Rattus norvegicus Gal, Galanin peptides

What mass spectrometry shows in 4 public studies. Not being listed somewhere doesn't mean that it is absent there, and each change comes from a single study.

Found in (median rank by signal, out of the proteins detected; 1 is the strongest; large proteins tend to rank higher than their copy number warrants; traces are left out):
• hypothalamus — #13 of 77 (1 study)
• amygdala — #21 of 76 (1 study)
• prefrontal cortex — #32 of 64 (1 study)
• dorsal striatum — #41 of 66 (1 study)
• nucleus accumbens — #1600 of 2300 (2 studies, 28 to 3100)
• neurointermediate lobe of pituitary — #4000 of 7400 (2 studies, 3600 to 4400)